## Zinc finger protein 747 (ZNF747) in Homo sapiens

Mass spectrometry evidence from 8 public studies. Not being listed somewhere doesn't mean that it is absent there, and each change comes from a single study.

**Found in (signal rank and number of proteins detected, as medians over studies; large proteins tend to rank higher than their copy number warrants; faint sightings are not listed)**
* HEK293 cells; #4700 of 8500 (2 studies, 3500 to 5900)
* HEK293T cells; #5500 of 8500 (2 studies, 5300 to 5700)

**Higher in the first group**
* cisplatin-resistant vs cisplatin-sensitive, in human MDA-MB-231 triple-negative breast cancer cells: quantified only in cisplatin resistant (n=3)

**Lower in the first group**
* compound T (48 h) vs DMSO, in human LNCaP cells: 1.6× (n=3)

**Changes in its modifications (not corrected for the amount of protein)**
* S141 phosphorylation (Q9BV97): 10% serum (10 min) vs untreated, in human cardiac myocytes (HCM) in culture: 2.5× higher (n=4)
* S141 phosphorylation (Q9BV97): SCF (8 min) vs untreated, in human skin-derived mast cells cultured from skin: 2.4× higher (n=3)
* S141 phosphorylation (Q9BV97): SCF (30 min) vs untreated, in human skin-derived mast cells cultured from skin: 2.4× higher (n=3)
* S141 phosphorylation (Q9BV97): SCF (8 min) vs untreated, in human skin-derived mast cells cultured from foreskin tissue: 2.4× higher (n=3)
* S141 phosphorylation (Q9BV97): SCF (30 min) vs untreated, in human skin-derived mast cells cultured from foreskin tissue: 2.4× higher (n=3)